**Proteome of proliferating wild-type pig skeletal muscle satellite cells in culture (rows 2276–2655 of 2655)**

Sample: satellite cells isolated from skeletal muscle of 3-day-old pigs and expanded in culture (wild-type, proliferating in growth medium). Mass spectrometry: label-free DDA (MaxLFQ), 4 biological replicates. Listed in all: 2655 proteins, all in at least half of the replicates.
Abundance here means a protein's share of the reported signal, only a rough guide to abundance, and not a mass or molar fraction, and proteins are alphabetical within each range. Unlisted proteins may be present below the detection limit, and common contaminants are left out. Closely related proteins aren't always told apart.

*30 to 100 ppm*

| Id | Protein name |
| --- | --- |
| ACTR10 | Actin-related protein 10 |
| ACYP1 | Acylphosphatase-1 |
| DGKA | Diacylglycerol kinase alpha |
| GBA1 | Lysosomal acid glucosylceramidase |
| NP_001116561.1 | complement C4-A precursor |
| NP_001230339.1 | endoribonuclease LACTB2 |
| NP_001230407.1 | ribosomal RNA small subunit methyltransferase NEP1 |
| NP_001230629.1 | ER membrane protein complex subunit 7 precursor |
| NP_001231022.1 | glucosamine-6-phosphate isomerase 1 |
| NP_001231300.1 | peptidyl-prolyl cis-trans isomerase NIMA-interacting 1 |
| NP_001233196.1 | polyribonucleotide nucleotidyltransferase 1, mitochondrial |
| NP_001295402.1 | aldehyde oxidase |
| NP_999484.1 | interferon-induced, double-stranded RNA-activated protein kinase |
| PCCB | Propionyl-CoA carboxylase beta chain, mitochondrial |
| PRNP | Major prion protein |
| RAB34 | Ras-related protein Rab-34 |
| RNF114 | E3 ubiquitin-protein ligase RNF114 |
| TOP2A | DNA topoisomerase 2-alpha |
| XP_001924368.2 | NADP-dependent malic enzyme |
| XP_001924806.1 | ribonuclease P protein subunit p30 |
| XP_001925255.3 | cell differentiation protein RCD1 homolog |
| XP_001927493.1 | vacuolar protein sorting-associated protein 28 homolog |
| XP_001928235.1 | 5-nucleotidase domain-containing protein 1 |
| XP_001928588.2 | methylated-DNA--protein-cysteine methyltransferase isoform X3 |
| XP_003122918.2 | methylthioribulose-1-phosphate dehydratase |
| XP_003123949.1 | isochorismatase domain-containing protein 1 |
| XP_003124992.1 | all-trans-retinol 13,14-reductase |
| XP_003125622.1 | OTU domain-containing protein 6B |
| XP_003129988.2 | complement C1q tumor necrosis factor-related protein 5 |
| XP_003130870.3 | splicing factor 45 |
| XP_003130995.1 | vacuolar protein-sorting-associated protein 36 isoform X1 |
| XP_003131227.2 | cytoglobin isoform X2 |
| XP_003132469.4 | ubiquitin-like modifier-activating enzyme 5 |
| XP_003133041.1 | synaptosomal-associated protein 29 |
| XP_003134148.1 | ubiquitin-like domain-containing CTD phosphatase 1 isoform X1 |
| XP_003357765.1 | galactose-1-phosphate uridylyltransferase isoform X1 |
| XP_003360186.3 | ubiquitin-conjugating enzyme E2 H isoform X2 |
| XP_003480936.1 | signal recognition particle 19 kDa protein isoform X1 |
| XP_003483108.2 | mitochondrial Rho GTPase 1 isoform X6 |
| XP_003483568.1 | zinc finger protein 22 |
| XP_005654538.1 | lisH domain and HEAT repeat-containing protein KIAA1468 homolog isoform X3 |
| XP_005655060.1 | protein transport protein Sec24A isoform X3 |
| XP_005660144.1 | ras-related GTP-binding protein A |
| XP_005660386.1 | polypyrimidine tract-binding protein 3 isoform X5 |
| XP_005660732.1 | U4/U6.U5 tri-snRNP-associated protein 1 isoform X2 |
| XP_005660762.1 | N-terminal kinase-like protein isoform X3 |
| XP_005660847.1 | UBX domain-containing protein 1 |
| XP_005661672.1 | solute carrier family 12 member 2 isoform X2 |
| XP_005663049.1 | regulator of microtubule dynamics protein 1 isoform X2 |
| XP_005667774.1 | dnaJ homolog subfamily C member 2 isoform X2 |
| XP_005668066.2 | cytochrome b5 reductase 1 isoform X1 |
| XP_005670765.1 | short-chain specific acyl-CoA dehydrogenase, mitochondrial isoform X1 |
| XP_005673396.1 | DNA polymerase delta subunit 2 isoform X2 |
| XP_005674576.2 | exocyst complex component 8 |
| XP_013835486.1 | BRO1 domain-containing protein BROX |
| XP_013838663.1 | transport and Golgi organization protein 2 homolog isoform X3 |
| XP_013845612.2 | COMM domain-containing protein 9 |
| XP_013852807.1 | signal transducing adapter molecule 2 isoform X2 |
| XP_020919592.1 | protein transport protein Sec61 subunit gamma |
| XP_020920868.1 | serine/threonine-protein kinase DCLK1 isoform X1 |
| XP_020920989.1 | fibronectin type-III domain-containing protein 3A isoform X3 |
| XP_020921928.1 | myosin-8 isoform X1 |
| XP_020922213.1 | synaptogyrin-2 |
| XP_020922599.1 | structural maintenance of chromosomes protein 2 isoform X1 |
| XP_020922715.1 | choline transporter-like protein 1 isoform X3 |
| XP_020923484.1 | DNA-directed RNA polymerase II subunit RPB1 |
| XP_020923713.1 | transmembrane protein 11, mitochondrial |
| XP_020923975.1 | cytoplasmic protein NCK1 isoform X1 |
| XP_020925194.1 | 28S ribosomal protein S22, mitochondrial isoform X4 |
| XP_020927284.1 | leucine-rich repeat flightless-interacting protein 2 isoform X1 |
| XP_020927378.1 | anoctamin-10 isoform X1 |
| XP_020928151.1 | myopalladin isoform X1 |
| XP_020928162.1 | cell division cycle and apoptosis regulator protein 1 isoform X4 |
| XP_020928450.1 | cancer-related nucleoside-triphosphatase |
| XP_020929097.1 | protein FAM45A isoform X2 |
| XP_020932388.1 | 28S ribosomal protein S27, mitochondrial isoform X2 |
| XP_020932637.1 | zinc finger RNA-binding protein isoform X2 |
| XP_020932758.1 | Golgi phosphoprotein 3 |
| XP_020934310.1 | biliverdin reductase A |
| XP_020934693.1 | ubiquitin-protein ligase E3C isoform X3 |
| XP_020937188.1 | tumor necrosis factor alpha-induced protein 2 |
| XP_020938058.1 | alpha-1,3-mannosyl-glycoprotein 2-beta-N-acetylglucosaminyltransferase isoform X1 |
| XP_020938267.1 | 39S ribosomal protein L23, mitochondrial isoform X2 |
| XP_020938923.1 | tumor susceptibility gene 101 protein |
| XP_020940205.1 | tetratricopeptide repeat protein 37 isoform X1 |
| XP_020940711.1 | nuclear pore complex protein Nup160 |
| XP_020941869.1 | protein canopy homolog 4 |
| XP_020942446.1 | transducin beta-like protein 3 isoform X3 |
| XP_020942782.1 | protein LTV1 homolog |
| XP_020942919.1 | beta-centractin |
| XP_020943314.1 | tetratricopeptide repeat protein 27 |
| XP_020943348.1 | sorting nexin-17 |
| XP_020944326.1 | ATP-binding cassette sub-family D member 3 isoform X2 |
| XP_020945135.1 | protein CREG1 isoform X3 |
| XP_020945194.1 | ubiquitin-fold modifier-conjugating enzyme 1 |
| XP_020945330.1 | ras GTPase-activating-like protein IQGAP3 isoform X2 |
| XP_020945630.1 | WD repeat-containing protein 3 |
| XP_020946202.1 | pyrroline-5-carboxylate reductase 3 |
| XP_020947801.1 | liprin-beta-1 isoform X12 |
| XP_020948284.1 | WASH complex subunit 4 |
| XP_020949878.1 | HEAT repeat-containing protein 3 isoform X1 |
| XP_020950308.1 | DNA ligase 1 |
| XP_020950543.1 | U4/U6 small nuclear ribonucleoprotein Prp31 |
| XP_020950968.1 | protein LZIC |
| XP_020951168.1 | leucine zipper protein 1 |
| XP_020951678.1 | centrosomal protein of 192 kDa |
| XP_020951864.1 | cadherin-2 |
| XP_020953789.1 | serine/threonine-protein kinase VRK1 isoform X4 |
| XP_020955408.1 | GDP-mannose 4,6 dehydratase isoform X2 |
| XP_020955752.1 | ATP-dependent Clp protease ATP-binding subunit clpX-like, mitochondrial isoform X4 |
| XP_020956886.1 | pre-mRNA 3-end-processing factor FIP1 isoform X1 |
| XP_020958254.1 | conserved oligomeric Golgi complex subunit 5 isoform X1 |

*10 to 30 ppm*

| Gene or accession | Protein |
| --- | --- |
| ACY1 | Aminoacylase-1 |
| ATP1A2 | Sodium/potassium-transporting ATPase subunit alpha-2 |
| DPP4 | Dipeptidyl peptidase 4 |
| FDX1 | Adrenodoxin, mitochondrial |
| FITM2 | Acyl-coenzyme A diphosphatase FITM2 |
| HEXB | Beta-hexosaminidase subunit beta |
| MMUT | Methylmalonyl-CoA mutase, mitochondrial |
| MT-ND5 | NADH-ubiquinone oxidoreductase chain 5 |
| MTX1 | Metaxin-1 |
| NIP7 | 60S ribosome subunit biogenesis protein NIP7 homolog |
| NLN | Neurolysin, mitochondrial |
| NP_001098768.1 | torsin-1A precursor |
| NP_001171396.1 | alpha-galactosidase A |
| NP_001172107.1 | NADH dehydrogenase [ubiquinone] 1 alpha subcomplex subunit 6 |
| NP_001191699.1 | ADP-ribose glycohydrolase MACROD1 |
| NP_001193370.1 | antigen peptide transporter 2 |
| NP_001230134.1 | U3 small nucleolar RNA-associated protein 15 homolog |
| NP_001230145.1 | zinc phosphodiesterase ELAC protein 2 |
| NP_001230308.1 | glutathione S-transferase A4 |
| NP_001230350.1 | ATP-dependent (S)-NAD(P)H-hydrate dehydratase isoform 1 |
| NP_001230370.1 | ER membrane protein complex subunit 4 |
| NP_001230413.1 | neutral cholesterol ester hydrolase 1 |
| NP_001230567.1 | maleylacetoacetate isomerase |
| NP_001230742.1 | 28S ribosomal protein S23, mitochondrial |
| NP_001231093.1 | DNA primase large subunit |
| NP_001231271.1 | omega-amidase NIT2 |
| NP_001231482.1 | 28S ribosomal protein S9, mitochondrial |
| NP_001231490.1 | histamine N-methyltransferase |
| NP_001231740.1 | leucine-rich repeat-containing protein 57 |
| NP_001231923.1 | vacuolar protein sorting-associated protein 45 |
| NP_001233172.1 | carnitine O-palmitoyltransferase 2, mitochondrial precursor |
| NP_001243708.1 | RAC-beta serine/threonine-protein kinase |
| NP_001254773.1 | cleavage stimulation factor subunit 3 |
| NP_001272902.1 | enoyl-CoA delta isomerase 1, mitochondrial |
| NP_001289391.1 | retrotransposon-derived protein PEG10 isoform 1 |
| NP_001289955.1 | aryl hydrocarbon receptor |
| NP_001295339.1 | diphosphoinositol polyphosphate phosphohydrolase 1 |
| NP_001302689.1 | beta-catenin-like protein 1 |
| NP_998998.2 | CCN family member 2 precursor |
| NP_999114.1 | solute carrier family 12 member 4 |
| PCCA | Propionyl-CoA carboxylase alpha chain, mitochondrial |
| RPIA | Ribose-5-phosphate isomerase |
| SFXN1 | Sideroflexin-1 |
| XP_001924665.2 | nuclear export mediator factor NEMF isoform X1 |
| XP_001925742.2 | regulation of nuclear pre-mRNA domain-containing protein 1B isoform X2 |
| XP_001926760.1 | protein DPCD isoform X1 |
| XP_001926892.3 | protein phosphatase 1F isoform X1 |
| XP_001927300.5 | A-kinase anchor protein 12 |
| XP_001927308.2 | coiled-coil domain-containing protein 93 isoform X2 |
| XP_001927319.2 | ubiquitin-conjugating enzyme E2 A |
| XP_001927459.3 | receptor-interacting serine/threonine-protein kinase 3 |
| XP_001928120.2 | ribonuclease T2 |
| XP_001928579.1 | probable ATP-dependent RNA helicase DDX20 isoform X2 |
| XP_001928597.3 | heme-binding protein 2 isoform X2 |
| XP_001928863.1 | nucleoporin NUP188 homolog isoform X4 |
| XP_001929472.1 | SWI/SNF-related matrix-associated actin-dependent regulator of chromatin subfamily B member 1 isoform X1 |
| XP_003121520.1 | transcription initiation factor IIA subunit 2 |
| XP_003122015.3 | riboflavin kinase |
| XP_003122091.1 | 39S ribosomal protein L50, mitochondrial |
| XP_003122536.1 | 39S ribosomal protein L11, mitochondrial isoform X1 |
| XP_003122585.1 | zinc finger protein ubi-d4 isoform X3 |
| XP_003122613.2 | vacuolar protein sorting-associated protein 51 homolog isoform X1 |
| XP_003122669.2 | echinoderm microtubule-associated protein-like 3 isoform X2 |
| XP_003122988.1 | protein SAAL1 isoform X1 |
| XP_003124458.2 | probable 18S rRNA (guanine-N(7))-methyltransferase |
| XP_003125122.1 | RNA-binding protein PNO1 |
| XP_003125182.3 | prolyl-tRNA synthetase associated domain-containing protein 1 |
| XP_003125345.1 | prolactin regulatory element-binding protein |
| XP_003125478.1 | COMM domain-containing protein 5 |
| XP_003126436.1 | KRR1 small subunit processome component homolog |
| XP_003126448.2 | importin-8 isoform X1 |
| XP_003127161.1 | protein FAM98C |
| XP_003127375.1 | nitric oxide synthase-interacting protein |
| XP_003127550.1 | RNA polymerase II subunit A C-terminal domain phosphatase SSU72 |
| XP_003127589.2 | polynucleotide 5-hydroxyl-kinase NOL9 |
| XP_003127836.1 | poly(ADP-ribose) glycohydrolase ARH3 |
| XP_003131260.2 | 5(3)-deoxyribonucleotidase, cytosolic type isoform X2 |
| XP_003131325.1 | nucleolar protein 11 |
| XP_003131408.3 | dual specificity protein phosphatase 3 |
| XP_003131464.1 | synaptonemal complex protein SC65 |
| XP_003131565.4 | migration and invasion enhancer 1 isoform X2 |
| XP_003131623.4 | canalicular multispecific organic anion transporter 2 |
| XP_003131641.3 | neurabin-2 |
| XP_003131644.2 | U3 small nucleolar RNA-associated protein 18 homolog |
| XP_003132341.2 | THO complex subunit 7 homolog isoform X2 |
| XP_003132441.1 | DNA repair protein complementing XP-C cells isoform X8 |
| XP_003133196.1 | kinesin-like protein KIF11 |
| XP_003133996.1 | ATP-dependent RNA helicase DHX29 isoform X2 |
| XP_003134092.3 | vesicle transport protein SEC20 |
| XP_003135306.1 | thymosin beta-15A |
| XP_003354287.3 | WD repeat-containing protein 36 |
| XP_003354522.1 | procollagen C-endopeptidase enhancer 1 |
| XP_003354782.3 | charged multivesicular body protein 3 isoform X1 |
| XP_003355797.1 | chymotrypsinogen B2 |
| XP_003356508.3 | nucleoporin NDC1 |
| XP_003356881.2 | major facilitator superfamily domain-containing protein 10 |
| XP_003357755.2 | UPF0553 protein C9orf64 homolog isoform X2 |
| XP_003358046.1 | guanine nucleotide-binding protein subunit alpha-13 |
| XP_003359596.1 | kelch-like protein 41 |
| XP_003360318.2 | peripheral plasma membrane protein CASK |
| XP_003360786.3 | tRNA (guanine-N(7)-)-methyltransferase |
| XP_003480823.2 | NADH dehydrogenase [ubiquinone] 1 beta subcomplex subunit 7 |
| XP_003480866.3 | ATP-dependent Clp protease proteolytic subunit, mitochondrial |
| XP_003482212.1 | glutamate--cysteine ligase catalytic subunit isoform X1 |
| XP_003482989.3 | N-sulphoglucosamine sulphohydrolase |
| XP_003483187.1 | glycerol-3-phosphate dehydrogenase 1-like protein |
| XP_005653317.1 | pleckstrin homology domain-containing family F member 1 |
| XP_005653340.1 | poliovirus receptor homolog isoform X2 |
| XP_005656108.2 | hydroxymethylglutaryl-CoA lyase, mitochondrial isoform X3 |
| XP_005662463.2 | DNA-directed RNA polymerase I subunit RPA1 |
| XP_005664260.1 | small subunit processome component 20 homolog |
| XP_005665243.2 | protein archease isoform X1 |
| XP_005666076.1 | inactive tyrosine-protein kinase 7 |
| XP_005667226.2 | mth938 domain-containing protein |
| XP_005667349.1 | L-aminoadipate-semialdehyde dehydrogenase-phosphopantetheinyl transferase isoform X2 |
| XP_005668392.1 | replication factor C subunit 3 isoform X1 |
| XP_005669433.2 | ectonucleoside triphosphate diphosphohydrolase 3 |
| XP_005670582.1 | tRNA pseudouridine synthase A, mitochondrial isoform X2 |
| XP_005671081.1 | 2-aminoethanethiol dioxygenase |
| XP_005672187.1 | cyclin-Y-like protein 1 isoform X1 |
| XP_005673540.1 | SH3 domain-containing kinase-binding protein 1 isoform X14 |
| XP_005673956.1 | U3 small nucleolar RNA-associated protein 14 homolog A isoform X2 |
| XP_005674521.2 | MICOS complex subunit MIC26 |
| XP_013833588.1 | probable D-tyrosyl-tRNA(Tyr) deacylase 2 isoform X1 |
| XP_013833645.1 | transmembrane 9 superfamily member 1 |
| XP_013835446.1 | chromobox protein homolog 1 isoform X2 |
| XP_013839835.1 | peptidyl-prolyl cis-trans isomerase-like 3 isoform X1 |
| XP_013840053.1 | UDP glucuronosyltransferase 1 family, polypeptide A6 isoform X3 |
| XP_013842955.2 | manganese-transporting ATPase 13A1 |
| XP_013843329.1 | U4/U6.U5 tri-snRNP-associated protein 2 |
| XP_013845921.1 | MMS19 nucleotide excision repair protein homolog |
| XP_013848311.2 | methyl-CpG-binding domain protein 2 |
| XP_013849379.1 | dolichyldiphosphatase 1 isoform X3 |
| XP_013849523.1 | protein YIF1A isoform X6 |
| XP_013850661.1 | transcriptional activator protein Pur-alpha |
| XP_013851420.1 | thioredoxin domain-containing protein 9 |
| XP_013851443.1 | pentatricopeptide repeat domain-containing protein 3, mitochondrial isoform X3 |
| XP_013851489.2 | exocyst complex component 6B |
| XP_013852593.1 | sorting nexin-27 isoform X3 |
| XP_020918717.1 | sialate O-acetylesterase isoform X4 |
| XP_020918772.1 | focadhesin isoform X1 |
| XP_020919515.1 | neudesin |
| XP_020919597.1 | E3 ubiquitin-protein ligase UHRF2 isoform X1 |
| XP_020919986.1 | rab3 GTPase-activating protein non-catalytic subunit isoform X3 |
| XP_020920102.1 | protein ELYS isoform X2 |
| XP_020920926.1 | conserved oligomeric Golgi complex subunit 6 isoform X1 |
| XP_020921035.1 | FERM, RhoGEF and pleckstrin domain-containing protein 1 isoform X1 |
| XP_020921094.1 | protein-lysine N-methyltransferase N6AMT2 |
| XP_020921308.1 | protein diaphanous homolog 3 isoform X2 |
| XP_020921452.1 | UDP-glucose:glycoprotein glucosyltransferase 2 isoform X3 |
| XP_020921501.1 | dedicator of cytokinesis protein 9 isoform X24 |
| XP_020921664.1 | poly |
| XP_020922313.1 | nuclear pore complex protein Nup85 isoform X2 |
| XP_020923106.1 | unconventional myosin-Id isoform X3 |
| XP_020923424.1 | delta-aminolevulinic acid dehydratase |
| XP_020923672.1 | TOM1-like protein 2 isoform X8 |
| XP_020923702.1 | myosin phosphatase Rho-interacting protein isoform X10 |
| XP_020924148.1 | acetyl-coenzyme A transporter 1 isoform X1 |
| XP_020924534.1 | protein ABHD14B |
| XP_020924932.1 | CCA tRNA nucleotidyltransferase 1, mitochondrial |
| XP_020925159.1 | armadillo repeat-containing protein 8 |
| XP_020925403.1 | 60S ribosomal export protein NMD3 isoform X4 |
| XP_020925743.1 | arf-GAP with coiled-coil, ANK repeat and PH domain-containing protein 2 isoform X8 |
| XP_020925865.1 | sorting nexin-4 isoform X3 |
| XP_020926052.1 | mycophenolic acid acyl-glucuronide esterase, mitochondrial isoform X2 |
| XP_020926353.1 | bifunctional lysine-specific demethylase and histidyl-hydroxylase MINA isoform X2 |
| XP_020926706.1 | cystathionine beta-synthase isoform X2 |
| XP_020926977.1 | protein CMSS1 isoform X5 |
| XP_020927187.1 | GDP-fucose protein O-fucosyltransferase 2 isoform X3 |
| XP_020927706.1 | protein SCAF8 isoform X8 |
| XP_020928075.1 | activating signal cointegrator 1 complex subunit 2 isoform X2 |
| XP_020928405.1 | nuclear factor NF-kappa-B p100 subunit isoform X4 |
| XP_020929868.1 | N-alpha-acetyltransferase 25, NatB auxiliary subunit |
| XP_020930531.1 | RNA-binding protein with multiple splicing isoform X10 |
| XP_020930610.1 | NIF3-like protein 1 isoform X2 |
| XP_020930776.1 | peroxisomal trans-2-enoyl-CoA reductase |
| XP_020931738.1 | integrin alpha-6 |
| XP_020932312.1 | disabled homolog 2 isoform X2 |
| XP_020932689.1 | splicing regulatory glutamine/lysine-rich protein 1 isoform X4 |
| XP_020932704.1 | importin-11 isoform X3 |
| XP_020933019.1 | protein NDRG3 isoform X8 |
| XP_020933153.1 | probable ATP-dependent RNA helicase DDX27 |
| XP_020933985.1 | tumor suppressor candidate 3 isoform X4 |
| XP_020934386.1 | nuclear-interacting partner of ALK isoform X1 |
| XP_020934935.1 | dnaJ homolog subfamily B member 6 isoform X8 |
| XP_020935003.1 | lanC-like protein 2 isoform X3 |
| XP_020935324.1 | heterogeneous nuclear ribonucleoprotein H2 |
| XP_020935347.1 | bromodomain-containing protein 4 isoform X2 |
| XP_020935910.1 | septin-6 isoform X6 |
| XP_020936129.1 | THO complex subunit 2 isoform X8 |
| XP_020936777.1 | 39S ribosomal protein L41, mitochondrial |
| XP_020938159.1 | lanosterol synthase |
| XP_020938399.1 | NADH dehydrogenase [ubiquinone] iron-sulfur protein 8, mitochondrial isoform X2 |
| XP_020938527.1 | zinc finger protein-like 1 isoform X2 |
| XP_020938775.1 | CUGBP Elav-like family member 1 isoform X10 |
| XP_020938975.1 | ubiquitin carboxyl-terminal hydrolase 47 isoform X3 |
| XP_020939102.1 | transmembrane protein 161A isoform X2 |
| XP_020939721.1 | UBX domain-containing protein 6 isoform X4 |
| XP_020940315.1 | AP-3 complex subunit sigma-1 isoform X4 |
| XP_020941289.1 | CDP-diacylglycerol--inositol 3-phosphatidyltransferase isoform X2 |
| XP_020942131.1 | conserved oligomeric Golgi complex subunit 7 isoform X1 |
| XP_020942187.1 | UPF0505 protein C16orf62 homolog isoform X3 |
| XP_020943315.1 | baculoviral IAP repeat-containing protein 6 |
| XP_020944070.1 | kanadaptin |
| XP_020944224.1 | protein S100-A16 isoform X1 |
| XP_020944321.1 | putative deoxyribonuclease TATDN1 isoform X2 |
| XP_020944479.1 | focal adhesion kinase 1 isoform X1 |
| XP_020944732.1 | phosphatidylserine synthase 1 isoform X1 |
| XP_020945121.1 | stromal membrane-associated protein 1 isoform X4 |
| XP_020945160.1 | discoidin domain-containing receptor 2 isoform X6 |
| XP_020945400.1 | pre-B-cell leukemia transcription factor-interacting protein 1 |
| XP_020945467.1 | protein S100-A1 isoform X2 |
| XP_020945470.1 | protein S100-A13 isoform X2 |
| XP_020945568.1 | extracellular matrix protein 1 isoform X5 |
| XP_020945996.1 | serine/threonine-protein kinase N2 isoform X5 |
| XP_020946124.1 | nicotinate phosphoribosyltransferase isoform X1 |
| XP_020946534.1 | LIM domain and actin-binding protein 1 isoform X3 |
| XP_020946601.1 | X-ray repair cross-complementing protein 6 isoform X2 |
| XP_020946953.1 | plexin-B2 isoform X4 |
| XP_020947061.1 | beta-parvin |
| XP_020947158.1 | MICAL-like protein 1 |
| XP_020948011.1 | cell cycle control protein 50A isoform X2 |
| XP_020948844.1 | NAD-dependent protein deacetylase sirtuin-2 isoform X1 |
| XP_020949213.1 | IgG receptor FcRn large subunit p51 isoform X2 |
| XP_020949447.1 | pyruvate dehydrogenase phosphatase regulatory subunit, mitochondrial isoform X1 |
| XP_020949535.1 | U3 small nucleolar RNA-associated protein 4 homolog |
| XP_020949710.1 | tumor necrosis factor receptor type 1-associated DEATH domain protein |
| XP_020949745.1 | tubulin polymerization-promoting protein family member 3 |
| XP_020950547.1 | E3 ubiquitin-protein ligase NEDD4 isoform X3 |
| XP_020950712.1 | epsin-1 isoform X3 |
| XP_020951316.1 | ubiquitin carboxyl-terminal hydrolase 8 isoform X3 |
| XP_020951671.1 | CAAX prenyl protease 1 homolog isoform X1 |
| XP_020951703.1 | inositol monophosphatase 2 |
| XP_020953337.1 | eukaryotic translation initiation factor 4 gamma 3 isoform X35 |
| XP_020953473.1 | ubiquitin carboxyl-terminal hydrolase 24 isoform X3 |
| XP_020954966.1 | rho guanine nucleotide exchange factor 40 |
| XP_020955344.1 | poly(A) polymerase alpha isoform X8 |
| XP_020955776.1 | ribosyldihydronicotinamide dehydrogenase [quinone] isoform X1 |
| XP_020956293.1 | SH3 domain-containing protein 19 isoform X8 |
| XP_020956357.1 | synaptopodin-2 isoform X1 |
| XP_020956491.1 | cyclin-G-associated kinase isoform X3 |
| XP_020957807.1 | porphobilinogen deaminase isoform X2 |
| XP_020957941.1 | transformer-2 protein homolog alpha isoform X2 |
| XP_020958059.1 | calcium-binding mitochondrial carrier protein Aralar2 isoform X5 |
| XP_020958082.1 | replication protein A 14 kDa subunit |
| XP_020958093.1 | transmembrane protein 106B |
| XP_020958205.1 | exocyst complex component 5 |

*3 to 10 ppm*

| Gene or accession | Protein name |
| --- | --- |
| HPCAL1 | Hippocalcin-like protein 1 |
| NP_001230334.1 | 39S ribosomal protein L44, mitochondrial |
| NP_001231801.1 | ubiquitin conjugation factor E4 A |
| NP_001231856.1 | 28S ribosomal protein S35, mitochondrial |
| XP_001928845.3 | KIF1-binding protein |
| XP_003483803.1 | retinal rod rhodopsin-sensitive cGMP 3,5-cyclic phosphodiesterase subunit delta |
| XP_005654003.1 | 39S ribosomal protein L10, mitochondrial isoform X2 |
| XP_005654304.1 | prostacyclin synthase isoform X1 |
| XP_005657651.1 | serine/threonine-protein kinase 25 isoform X4 |
| XP_005660953.1 | thioredoxin-related transmembrane protein 2 isoform X2 |
| XP_013839182.1 | leucine-rich repeat protein SHOC-2 isoform X2 |
| XP_013852691.2 | prostaglandin F2 receptor negative regulator |
| XP_020920246.1 | COBW domain-containing protein 2 isoform X3 |
| XP_020923155.1 | flotillin-2 isoform X1 |
| XP_020930559.1 | prolyl endopeptidase FAP isoform X2 |
| XP_020936178.1 | pseudouridine-5-phosphatase isoform X2 |
| XP_020946053.1 | epiplakin |
| XP_020946892.1 | integrin alpha-7 |

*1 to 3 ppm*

| Id | Protein name |
| --- | --- |
| XP_001929678.1 | selenium-binding protein 1 isoform X3 |
| XP_003360037.3 | protein-glutamine gamma-glutamyltransferase 2 |
| XP_013836784.2 | myosin-3 |